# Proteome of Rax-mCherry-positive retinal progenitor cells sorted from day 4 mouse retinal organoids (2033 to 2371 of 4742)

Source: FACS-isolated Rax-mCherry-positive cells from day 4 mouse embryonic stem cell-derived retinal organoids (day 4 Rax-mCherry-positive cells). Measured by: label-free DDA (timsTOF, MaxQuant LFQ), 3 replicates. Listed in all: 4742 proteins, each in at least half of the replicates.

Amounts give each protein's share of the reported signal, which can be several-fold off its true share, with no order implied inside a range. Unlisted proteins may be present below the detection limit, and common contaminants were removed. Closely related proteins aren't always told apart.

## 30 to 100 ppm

| Gene | Protein id | Protein name |
| --- | --- | --- |
| Acaa2 | Q8BWT1 | 3-ketoacyl-CoA thiolase, mitochondrial |
| Acadsb | Q9DBL1 | Short/branched chain specific acyl-CoA dehydrogenase, mitochondrial |
| Acot7 | Q91V12 | Cytosolic acyl coenzyme A thioester hydrolase |
| Actr1b | Q8R5C5 | Beta-centractin |
| Adpgk | Q8VDL4 | ADP-dependent glucokinase |
| Adprs | Q8CG72 | ADP-ribosylhydrolase ARH3 |
| Afg3l1 | Q920A7 | Mitochondrial inner membrane m-AAA protease component AFG3L1 |
| Ahcyl1 | Q80SW1 | S-adenosylhomocysteine hydrolase-like protein 1 |
| Aldh5a1 | Q8BWF0 | Succinate-semialdehyde dehydrogenase, mitochondrial |
| Alg2 | Q9DBE8 | Alpha-1,3/1,6-mannosyltransferase ALG2 |
| Anapc4 | Q91W96 | Anaphase-promoting complex subunit 4 |
| Anapc7 | Q9WVM3 | Anaphase-promoting complex subunit 7 |
| Ankhd1 | E9Q1M6 | Ankyrin repeat and KH domain containing 1 |
| Ankle2 | Q6P1H6 | Ankyrin repeat and LEM domain-containing protein 2 |
| Arf5 | P84084 | ADP-ribosylation factor 5 |
| Arfip1 | G5E8V9 | Arfaptin-1 |
| Arhgap1 | Q5FWK3 | Rho GTPase-activating protein 1 |
| Arhgef7 | Q9ES28 | Rho guanine nucleotide exchange factor 7 |
| Arid2 | E9Q7E2 | AT-rich interactive domain-containing protein 2 |
| Arih2 | Q9Z1K6 | E3 ubiquitin-protein ligase ARIH2 |
| Arl14ep | Q8BIX3 | ARL14 effector protein |
| Arl8b | Q9CQW2 | ADP-ribosylation factor-like protein 8B |
| Armt1 | A6H630 | Damage-control phosphatase ARMT1 |
| Arpc5l | Q9D898 | Actin-related protein 2/3 complex subunit 5-like protein |
| Arrb2 | Q91YI4 | Beta-arrestin-2 |
| Arvcf | P98203 | Splicing regulator ARVCF |
| Asah1 | Q9WV54 | Acid ceramidase |
| Asrgl1 | Q8C0M9 | Isoaspartyl peptidase/L-asparaginase |
| Atg4b | Q8BGE6 | Cysteine protease ATG4B |
| Atp6v1d | P57746 | V-type proton ATPase subunit D |
| Atp6v1f | Q9D1K2 | V-type proton ATPase subunit F |
| Atp6v1h | Q8BVE3 | V-type proton ATPase subunit H |
| Aurka | P97477 | Aurora kinase A |
| Bacc1 | Q9DCT6 | BPTF-associated chromatin complex component 1 |
| Bag2 | Q91YN9 | BAG family molecular chaperone regulator 2 |
| Bag4 | Q8CI61 | BAG family molecular chaperone regulator 4 |
| Bend3 | Q6PAL0 | BEN domain-containing protein 3 |
| Birc5 | O70201 | Baculoviral IAP repeat-containing protein 5 |
| Bola1 | Q9D8S9 | BolA-like protein 1 |
| Bop1 | P97452 | Ribosome biogenesis protein BOP1 |
| Brd7 | O88665 | Bromodomain-containing protein 7 |
| Bud23 | Q9CY21 | 18S rRNA (guanine-N(7))-methyltransferase |
| Ca2 | P00920 | Carbonic anhydrase 2 |
| Ccar1 | Q8CH18 | Cell division cycle and apoptosis regulator protein 1 |
| Ccnb1 | P24860 | G2/mitotic-specific cyclin-B1 |
| Cdc27 | A2A6Q5 | Cell division cycle protein 27 homolog |
| Cdca2 | Q14B71 | Cell division cycle-associated protein 2 |
| Cdca7l | Q922M5 | Cell division cycle-associated 7-like protein |
| Cdkn2aip | Q8BI72 | CDKN2A-interacting protein |
| Celf2 | Q9Z0H4 | CUGBP Elav-like family member 2 |
| Cetn2 | Q9R1K9 | Centrin-2 |
| Cggbp1 | Q8BHG9 | CGG triplet repeat-binding protein 1 |
| Cmas | Q99KK2 | N-acylneuraminate cytidylyltransferase |
| Cnot10 | Q8BH15 | CCR4-NOT transcription complex subunit 10 |
| Cnpy3 | Q9DAU1 | Protein canopy homolog 3 |
| Cnpy4 | Q8BQ47 | Protein canopy homolog 4 |
| Coasy | Q9DBL7 | Bifunctional coenzyme A synthase |
| Cpsf4 | Q8BQZ5 | Cleavage and polyadenylation specificity factor subunit 4 |
| Csnk1d | Q9DC28 | Casein kinase I isoform delta |
| Cstb | Q62426 | Cystatin-B |
| Ctdp1 | Q7TSG2 | RNA polymerase II subunit A C-terminal domain phosphatase |
| Cul7 | Q8VE73 | Cullin-7 |
| Dcp1a | Q91YD3 | mRNA-decapping enzyme 1A |
| Dcun1d1 | Q9QZ73 | DCN1-like protein 1 |
| Ddx20 | Q9JJY4 | Probable ATP-dependent RNA helicase DDX20 |
| Ddx27 | Q921N6 | Probable ATP-dependent RNA helicase DDX27 |
| Ddx31 | Q6NZQ2 | ATP-dependent DNA helicase DDX31 |
| Dhcr24 | Q8VCH6 | Delta(24)-sterol reductase |
| Dlg3 | P70175 | Disks large homolog 3 |
| Dmap1 | Q9JI44 | DNA methyltransferase 1-associated protein 1 |
| Dnaaf10 | Q8BGF3 | Dynein axonemal assembly factor 10 |
| Dnajc13 | G3X922 | DnaJ heat shock protein family (Hsp40) member C13 |
| Dnajc2 | P54103 | DnaJ homolog subfamily C member 2 |
| Dock11 | A2AF47 | Dedicator of cytokinesis protein 11 |
| Dpp9 | Q8BVG4 | Dipeptidyl peptidase 9 |
| Dzip3 | Q7TPV2 | E3 ubiquitin-protein ligase DZIP3 |
| Eefsec | Q9JHW4 | Selenocysteine-specific elongation factor |
| Efl1 | Q8C0D5 | Elongation factor-like GTPase 1 |
| Eif2b4 | Q61749 | Translation initiation factor eIF2B subunit delta |
| Eif4enif1 | Q9EST3 | Eukaryotic translation initiation factor 4E transporter |
| Eif5b | Q05D44 | Eukaryotic translation initiation factor 5B |
| Elavl2/Elavl4 | Q60899 | ELAV-like protein 2 |
| Eml2 | Q7TNG5 | Echinoderm microtubule-associated protein-like 2 |
| Ergic1 | Q9DC16 | Endoplasmic reticulum-Golgi intermediate compartment protein 1 |
| Eri1 | Q7TMF2 | 3'-5' exoribonuclease 1 |
| Ero1a | Q8R180 | ERO1-like protein alpha |
| Ethe1 | Q9DCM0 | Persulfide dioxygenase ETHE1, mitochondrial |
| Exosc1 | Q9DAA6 | Exosome complex component CSL4 |
| Exosc2 | Q8VBV3 | Exosome complex component RRP4 |
| Fah | P35505 | Fumarylacetoacetase |
| Fam162a | Q9D6U8 | Protein FAM162A |
| Fam98a | Q3TJZ6 | Protein FAM98A |
| Fbxw8 | Q8BIA4 | F-box/WD repeat-containing protein 8 |
| Fcf1 | Q9CTH6 | rRNA-processing protein FCF1 homolog |
| Fcsk | Q7TMC8 | L-fucose kinase |
| Fdft1 | P53798 | Squalene synthase |
| Fmr1 | P35922 | Fragile X messenger ribonucleoprotein 1 |
| Fnbp1l | Q8K012 | Formin-binding protein 1-like |
| Fsd1 | Q7TPM6 | Fibronectin type III and SPRY domain-containing protein 1 |
| Ftsj3 | Q9DBE9 | pre-rRNA 2'-O-ribose RNA methyltransferase FTSJ3 |
| Gapvd1 | Q6PAR5 | GTPase-activating protein and VPS9 domain-containing protein 1 |
| Gatad2b | Q8VHR5 | Transcriptional repressor p66-beta |
| Gcdh | Q60759 | Glutaryl-CoA dehydrogenase, mitochondrial |
| Gclc | P97494 | Glutamate--cysteine ligase catalytic subunit |
| Gclm | O09172 | Glutamate--cysteine ligase regulatory subunit |
| Gfm2 | Q8R2Q4 | Ribosome-releasing factor 2, mitochondrial |
| Gid8 | Q9D7M1 | Glucose-induced degradation protein 8 homolog |
| Gins1 | Q9CZ15 | DNA replication complex GINS protein PSF1 |
| Gins2 | Q9D600 | DNA replication complex GINS protein PSF2 |
| Gins3 | Q9CY94 | DNA replication complex GINS protein PSF3 |
| Gmpr2 | Q99L27 | GMP reductase 2 |
| Gnai3 | Q9DC51 | Guanine nucleotide-binding protein G(i) subunit alpha-3 |
| Gnpat | P98192 | Dihydroxyacetone phosphate acyltransferase |
| Golm1 | Q91XA2 | Golgi membrane protein 1 |
| Gorasp2 | Q99JX3 | Golgi reassembly-stacking protein 2 |
| Gpt2 | Q8BGT5 | Alanine aminotransferase 2 |
| Gpx4 | O70325 | Phospholipid hydroperoxide glutathione peroxidase GPX4 |
| Gsk3a | Q2NL51 | Glycogen synthase kinase-3 alpha |
| Gsn | P13020 | Gelsolin |
| Gtf3c2 | Q8BL74 | General transcription factor 3C polypeptide 2 |
| Gusb | P12265 | Beta-glucuronidase |
| H1-0 | P10922 | Histone H1.0 |
| Hddc2 | Q3SXD3 | 5'-deoxynucleotidase HDDC2 |
| Hgs | Q99LI8 | Hepatocyte growth factor-regulated tyrosine kinase substrate |
| Hibadh | Q99L13 | 3-hydroxyisobutyrate dehydrogenase, mitochondrial |
| Hk1 | P17710 | Hexokinase-1 |
| Hmgcl | P38060 | Hydroxymethylglutaryl-CoA lyase, mitochondrial |
| Hp1bp3 | Q3TEA8 | Heterochromatin protein 1-binding protein 3 |
| Ift140 | E9PY46 | Intraflagellar transport protein 140 homolog |
| Impdh1 | P50096 | Inosine-5'-monophosphate dehydrogenase 1 |
| Ints10 | Q8K2A7 | Integrator complex subunit 10 |
| Ints14 | Q8R3P6 | Integrator complex subunit 14 |
| Ints2 | Q80UK8 | Integrator complex subunit 2 |
| Itga6 | Q61739 | Integrin alpha-6 |
| Klc1 | O88447 | Kinesin light chain 1 |
| Lamp2 | P17047 | Lysosome-associated membrane glycoprotein 2 |
| Lasp1 | Q61792 | LIM and SH3 domain protein 1 |
| Ldb1 | P70662 | LIM domain-binding protein 1 |
| Letm1 | Q9Z2I0 | Mitochondrial proton/calcium exchanger protein |
| Limd2 | Q8BGB5 | LIM domain-containing protein 2 |
| Lims1 | Q99JW4 | LIM and senescent cell antigen-like-containing domain protein 1 |
| Llph | Q9D945 | Protein LLP homolog |
| Lrpap1 | P55302 | Alpha-2-macroglobulin receptor-associated protein |
| Lsm6 | P62313 | U6 snRNA-associated Sm-like protein LSm6 |
| Maged2 | Q9ER67 | Melanoma-associated antigen D1 |
| Map1lc3b | Q9CQV6 | Microtubule-associated protein 1 light chain 3 beta |
| Mapk3 | Q63844 | Mitogen-activated protein kinase 3 |
| Mccc1 | Q99MR8 | Methylcrotonoyl-CoA carboxylase subunit alpha, mitochondrial |
| Med17 | Q8VCD5 | Mediator of RNA polymerase II transcription subunit 17 |
| Med23 | Q80YQ2 | Mediator of RNA polymerase II transcription subunit 23 |
| Med25 | Q8VCB2 | Mediator of RNA polymerase II transcription subunit 25 |
| Mepce | Q8K3A9 | 7SK snRNA methylphosphate capping enzyme |
| Micos13 | Q8R404 | MICOS complex subunit MIC13 |
| Mlec | Q6ZQI3 | Malectin |
| Mms19 | Q9D071 | MMS19 nucleotide excision repair protein homolog |
| Mnat1 | P51949 | CDK-activating kinase assembly factor MAT1 |
| Mpi | Q924M7 | Mannose-6-phosphate isomerase |
| Mrpl1 | Q99N96 | Large ribosomal subunit protein uL1m |
| Mrpl15 | Q9CPR5 | Large ribosomal subunit protein uL15m |
| Mrpl2 | Q9D773 | Large ribosomal subunit protein uL2m |
| Mrpl38 | Q8K2M0 | Large ribosomal subunit protein mL38 |
| Mrpl4 | Q9DCU6 | Large ribosomal subunit protein uL4m |
| Mrpl44 | Q9CY73 | Large ribosomal subunit protein mL44 |
| Mrpl46 | Q9EQI8 | Large ribosomal subunit protein mL46 |
| Mrps22 | Q9CXW2 | Small ribosomal subunit protein mS22 |
| Mrps28 | Q9CY16 | Small ribosomal subunit protein bS1m |
| Mrps31 | Q61733 | Small ribosomal subunit protein mS31 |
| Mrrf | Q9D6S7 | Ribosome-recycling factor, mitochondrial |
| Msi2 | Q920Q6 | RNA-binding protein Musashi homolog 2 |
| Msn | P26041 | Moesin |
| Mta3 | Q924K8 | Metastasis-associated protein MTA3 |
| Mtatp8 | P03930 | ATP synthase F(0) complex subunit 8 |
| Mtco2 | P00405 | Cytochrome c oxidase subunit 2 |
| Mtx1 | P47802 | Metaxin-1 |
| Mydgf | Q9CPT4 | Myeloid-derived growth factor |
| Myo9b | Q9QY06 | Unconventional myosin-IXb |
| Naa16 | Q9DBB4 | N-alpha-acetyltransferase 16, NatA auxiliary subunit |
| Naa35 | Q6PHQ8 | N-alpha-acetyltransferase 35, NatC auxiliary subunit |
| Naa40 | Q8VE10 | N-alpha-acetyltransferase 40 |
| Naxe | Q8K4Z3 | NAD(P)H-hydrate epimerase |
| Ncln | Q8VCM8 | BOS complex subunit NCLN |
| Ndufa12 | Q7TMF3 | NADH dehydrogenase [ubiquinone] 1 alpha subcomplex subunit 12 |
| Ndufa13 | Q9ERS2 | NADH dehydrogenase [ubiquinone] 1 alpha subcomplex subunit 13 |
| Ndufb11 | O09111 | NADH dehydrogenase [ubiquinone] 1 beta subcomplex subunit 11, mitochondrial |
| Ndufb8 | Q9D6J5 | NADH dehydrogenase [ubiquinone] 1 beta subcomplex subunit 8, mitochondrial |
| Ndufc2 | Q9CQ54 | NADH dehydrogenase [ubiquinone] 1 subunit C2 |
| Ndufs7 | Q9DC70 | NADH dehydrogenase [ubiquinone] iron-sulfur protein 7, mitochondrial |
| Nek9 | Q8K1R7 | Serine/threonine-protein kinase Nek9 |
| Nfxl1 | E9Q8I7 | Nuclear transcription factor, X-box binding-like 1 |
| Nfyb | P63139 | Nuclear transcription factor Y subunit beta |
| Nfyc | P70353 | Nuclear transcription factor Y subunit gamma |
| Nit1 | Q8VDK1 | Deaminated glutathione amidase |
| Nme7 | Q9QXL8 | Nucleoside diphosphate kinase homolog 7 |
| Nnt | Q61941 | NAD(P) transhydrogenase, mitochondrial |
| Noc3l | Q8VI84 | Nucleolar complex protein 3 homolog |
| Nop9 | Q8BMC4 | Nucleolar protein 9 |
| Nr6a1 | Q64249 | Nuclear receptor subfamily 6 group A member 1 |
| Nrbp1 | Q99J45 | Nuclear receptor-binding protein |
| Nsa2 | Q9CR47 | Ribosome biogenesis protein NSA2 homolog |
| Nt5c2 | Q3V1L4 | Cytosolic purine 5'-nucleotidase |
| Nub1 | P54729 | NEDD8 ultimate buster 1 |
| Nubp1 | Q9R060 | Cytosolic Fe-S cluster assembly factor NUBP1 |
| Obsl1 | D3YYU8 | Obscurin-like protein 1 |
| Orc2 | Q60862 | Origin recognition complex subunit 2 |
| Orc3 | Q9JK30 | Origin recognition complex subunit 3 |
| Osbpl9 | A2A8Z1 | Oxysterol-binding protein-related protein 9 |
| Pacsin2 | Q9WVE8 | Protein kinase C and casein kinase substrate in neurons protein 2 |
| Paip1 | Q8VE62 | Polyadenylate-binding protein-interacting protein 1 |
| Patz1 | Q5NBY9 | POZ (BTB) and AT hook-containing zinc finger 1 |
| Pcnp | Q6P8I4 | PEST proteolytic signal-containing nuclear protein |
| Pdap1 | Q3UHX2 | 28 kDa heat- and acid-stable phosphoprotein |
| Pdcd5 | P56812 | Programmed cell death protein 5 |
| Pdcd6 | P12815 | Programmed cell death protein 6 |
| Pde12 | Q3TIU4 | 2',5'-phosphodiesterase 12 |
| Pde5a | Q8CG03 | cGMP-specific 3',5'-cyclic phosphodiesterase |
| Pelp1 | Q9DBD5 | Proline-, glutamic acid- and leucine-rich protein 1 |
| Pgm1 | Q9D0F9 | Phosphoglucomutase-1 |
| Pgrmc2 | Q80UU9 | Membrane-associated progesterone receptor component 2 |
| Phax | Q9JJT9 | Phosphorylated adapter RNA export protein |
| Phf3 | B2RQG2 | PHD finger protein 3 |
| Picalm | Q7M6Y3 | Phosphatidylinositol-binding clathrin assembly protein |
| Pigs | Q6PD26 | GPI-anchor transamidase component PIGS |
| Pir | Q9D711 | Pirin |
| Pitpna | P53810 | Phosphatidylinositol transfer protein alpha isoform |
| Plod2 | Q9R0B9 | Procollagen-lysine,2-oxoglutarate 5-dioxygenase 2 |
| Pnkp | Q9JLV6 | Bifunctional polynucleotide phosphatase/kinase |
| Polr2j | O08740 | DNA-directed RNA polymerase II subunit RPB11 |
| Pom121 | Q8K3Z9 | Nuclear envelope pore membrane protein POM 121 |
| Ppil2 | Q9D787 | RING-type E3 ubiquitin-protein ligase PPIL2 |
| Ppil3 | Q9D6L8 | Peptidyl-prolyl cis-trans isomerase-like 3 |
| Ppip5k2 | Q6ZQB6 | Inositol hexakisphosphate and diphosphoinositol-pentakisphosphate kinase 2 |
| Ppp1r2 | Q9DCL8 | Protein phosphatase inhibitor 2 |
| Ppp4r1 | Q8K2V1 | Serine/threonine-protein phosphatase 4 regulatory subunit 1 |
| Prc1 | Q99K43 | Protein regulator of cytokinesis 1 |
| Prdx5 | P99029 | Peroxiredoxin-5, mitochondrial |
| Prkar2b | P31324 | cAMP-dependent protein kinase type II-beta regulatory subunit |
| Prkcd | P28867 | Protein kinase C delta type |
| Prkdc | P97313 | DNA-dependent protein kinase catalytic subunit |
| Prpf39 | Q8K2Z2 | Pre-mRNA-processing factor 39 |
| Psme2 | P97372 | Proteasome activator complex subunit 2 |
| Psme3ip1 | Q91WE2 | PSME3-interacting protein |
| Ptcd3 | Q14C51 | Small ribosomal subunit protein mS39 |
| Ptgr1 | Q91YR9 | Prostaglandin reductase 1 |
| Ptp4a2 | O70274 | Protein tyrosine phosphatase type IVA 2 |
| Pum2 | Q80U58 | Pumilio homolog 2 |
| Q9D937 | Q9D937 | Uncharacterized protein C11orf98 homolog |
| Rab1b | Q9D1G1 | Ras-related protein Rab-1B |
| Rab5a | Q9CQD1 | Ras-related protein Rab-5A |
| Ralb | Q9JIW9 | Ras-related protein Ral-B |
| Ranbp9 | P69566 | Ran-binding protein 9 |
| Rap1gds1 | E9Q912 | Rap1 GTPase-GDP dissociation stimulator 1 |
| Raver2 | Q7TPD6 | Ribonucleoprotein PTB-binding 2 |
| Rbbp5 | Q8BX09 | Retinoblastoma-binding protein 5 |
| Rbbp6 | P97868 | E3 ubiquitin-protein ligase RBBP6 |
| Rbm19 | Q8R3C6 | Probable RNA-binding protein 19 |
| Rbm26 | Q6NZN0 | RNA-binding protein 26 |
| Rcl1 | Q9JJT0 | RNA 3'-terminal phosphate cyclase-like protein |
| Rcn3 | Q8BH97 | Reticulocalbin-3 |
| Rdh11 | Q9QYF1 | Retinol dehydrogenase 11 |
| Rex1bd | Q9CYZ6 | Required for excision 1-B domain-containing protein |
| Rida | P52760 | 2-iminobutanoate/2-iminopropanoate deaminase |
| Rnf40 | Q3U319 | E3 ubiquitin-protein ligase BRE1B |
| Rngtt | O55236 | mRNA-capping enzyme |
| Rpap1 | Q80TE0 | RNA polymerase II-associated protein 1 |
| Rpe | Q8VEE0 | Ribulose-phosphate 3-epimerase |
| Rragb | Q6NTA4 | Ras-related GTP-binding protein B |
| Rsl24d1 | Q99L28 | Probable ribosome biogenesis protein RLP24 |
| Rwdd1 | Q9CQK7 | RWD domain-containing protein 1 |
| Sap130 | Q8BIH0 | Histone deacetylase complex subunit SAP130 |
| Sap30 | O88574 | Histone deacetylase complex subunit SAP30 |
| Sap30bp | Q02614 | SAP30-binding protein |
| Sars2 | Q9JJL8 | Serine--tRNA ligase, mitochondrial |
| Scpep1 | Q920A5 | Retinoid-inducible serine carboxypeptidase |
| Scrib | Q80U72 | Protein scribble homolog |
| Sec23a | Q01405 | Protein transport protein Sec23A |
| Sec24b | Q80ZX0 | SEC24 homolog B, COPII coat complex component |
| Sec61b | Q9CQS8 | Protein transport protein Sec61 subunit beta |
| Selenoh | Q3UQA7 | Selenoprotein H |
| Setd3 | Q91WC0 | Actin-histidine N-methyltransferase |
| Sgpl1 | Q8R0X7 | Sphingosine-1-phosphate lyase 1 |
| Slc25a1 | Q8JZU2 | Tricarboxylate transport protein, mitochondrial |
| Slc4a1ap | E9PX68 | Solute carrier family 4 (anion exchanger), member 1, adaptor protein |
| Slx9 | P58468 | Ribosome biogenesis protein SLX9 homolog |
| Smad1 | P70340 | Mothers against decapentaplegic homolog 1 |
| Smc3 | Q9CW03 | Structural maintenance of chromosomes protein 3 |
| Spc25 | Q3UA16 | Kinetochore protein Spc25 |
| Srpra | Q9DBG7 | Signal recognition particle receptor subunit alpha |
| Srrt | Q99MR6 | Serrate RNA effector molecule homolog |
| Strn | O55106 | Striatin |
| Stt3a | P46978 | Dolichyl-diphosphooligosaccharide--protein glycosyltransferase subunit STT3A |
| Suv39h1 | O54864 | Histone-lysine N-methyltransferase SUV39H1 |
| Syne2 | Q6ZWQ0 | Nesprin-2 |
| Taco1 | Q8K0Z7 | Translational activator of cytochrome c oxidase 1 |
| Tagln2 | Q9WVA4 | Transgelin-2 |
| Tamm41 | Q3TUH1 | Phosphatidate cytidylyltransferase, mitochondrial |
| Tbl1xr1 | Q8BHJ5 | F-box-like/WD repeat-containing protein TBL1XR1 |
| Tdp2 | Q9JJX7 | Tyrosyl-DNA phosphodiesterase 2 |
| Terf2 | O35144 | Telomeric repeat-binding factor 2 |
| Thoc2 | B1AZI6 | THO complex subunit 2 |
| Thoc7 | Q7TMY4 | THO complex subunit 7 homolog |
| Tigar | Q8BZA9 | Fructose-2,6-bisphosphatase TIGAR |
| Timeless | Q9R1X4 | Protein timeless homolog |
| Tinf2 | Q9QXG9 | TERF1-interacting nuclear factor 2 |
| Tlk2 | O55047 | Serine/threonine-protein kinase tousled-like 2 |
| Tmed2 | Q9R0Q3 | Transmembrane emp24 domain-containing protein 2 |
| Toe1 | Q9D2E2 | Target of EGR1 protein 1 |
| Top3b | Q9Z321 | DNA topoisomerase 3-beta-1 |
| Tprkb | Q8QZZ7 | EKC/KEOPS complex subunit Tprkb |
| Trip13 | Q3UA06 | Pachytene checkpoint protein 2 homolog |
| Trmt6 | Q8CE96 | tRNA (adenine(58)-N(1))-methyltransferase non-catalytic subunit TRM6 |
| Tssc4 | Q9JHE7 | U5 small nuclear ribonucleoprotein TSSC4 |
| Ttc5 | Q99LG4 | Tetratricopeptide repeat protein 5 |
| Twsg1 | Q9EP52 | Twisted gastrulation protein homolog 1 |
| Txlna | Q6PAM1 | Alpha-taxilin |
| Txn2 | P97493 | Thioredoxin, mitochondrial |
| Txndc9 | Q9CQ79 | Thioredoxin domain-containing protein 9 |
| Ube2a | Q9Z255 | Ubiquitin-conjugating enzyme E2 A |
| Ube2q1 | Q7TSS2 | Ubiquitin-conjugating enzyme E2 Q1 |
| Ube2s | Q921J4 | Ubiquitin-conjugating enzyme E2 S |
| Ube2v2 | Q9D2M8 | Ubiquitin-conjugating enzyme E2 variant 2 |
| Ubl4a | P21126 | Ubiquitin-like protein 4A |
| Ubr5 | Q80TP3 | E3 ubiquitin-protein ligase UBR5 |
| Ufl1 | Q8CCJ3 | E3 UFM1-protein ligase 1 |
| Uqcrq | Q9CQ69 | Cytochrome b-c1 complex subunit 8 |
| Urb1 | Q571H0 | Nucleolar pre-ribosomal-associated protein 1 |
| Usp11 | Q99K46 | Ubiquitin carboxyl-terminal hydrolase 11 |
| Utf1 | Q6J1H4 | Undifferentiated embryonic cell transcription factor 1 |
| Vasp | P70460 | Vasodilator-stimulated phosphoprotein |
| Vps25 | Q9CQ80 | Vacuolar protein-sorting-associated protein 25 |
| Vta1 | Q9CR26 | Vacuolar protein sorting-associated protein VTA1 homolog |
| Wdr48 | Q8BH57 | WD repeat-containing protein 48 |
| Wdr73 | Q9CWR1 | Integrator complex assembly factor WDR73 |
| Xrn1 | P97789 | 5'-3' exoribonuclease 1 |
| Ykt6 | Q9CQW1 | Synaptobrevin homolog YKT6 |
| Zbtb8os | Q505B7 | Protein archease |
| Zfp266 | E9Q2S7 | Zinc finger protein 266 |
| Zmat2 | Q9CPW7 | Zinc finger matrin-type protein 2 |
| Znf521 | Q6KAS7 | Zinc finger protein 521 |
| Znf622 | Q91VY9 | Cytoplasmic 60S subunit biogenesis factor ZNF622 |